Glutamine amidotransferase domain-containing protein (OsJ_10181), Oryza sativa

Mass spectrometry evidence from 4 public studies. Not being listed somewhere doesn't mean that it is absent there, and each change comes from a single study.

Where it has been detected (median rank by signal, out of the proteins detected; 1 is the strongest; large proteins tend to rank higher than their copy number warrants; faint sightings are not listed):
  cultured cells	no. 520 of 1900 (1 study)
  seed	no. 1300 of 6000 (1 study)
  leaf	no. 2000 of 7800 (3 studies, 1400 to 2600)